TGGT1_286530 (Transmembrane protein) in Toxoplasma gondii

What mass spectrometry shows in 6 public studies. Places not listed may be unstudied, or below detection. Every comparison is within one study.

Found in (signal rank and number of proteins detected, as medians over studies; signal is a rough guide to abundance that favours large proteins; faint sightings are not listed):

- tachyzoites: #1100 of 4400 (3 studies, 1000 to 2200)
- cultured cells: #930 of 2600 (1 study)

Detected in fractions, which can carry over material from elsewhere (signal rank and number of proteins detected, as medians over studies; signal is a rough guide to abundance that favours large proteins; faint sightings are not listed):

- tachyzoites, cytoskeleton: #230 of 980 (1 study)

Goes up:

- Toxoplasma gondii tachyzoites (RH dKU80 background) complemented with TgPRO, grown in human fibroblasts and isolated | 1% oxygen vs 21% oxygen, in parasites with wild-type TgPRO | 1.6x (n=3)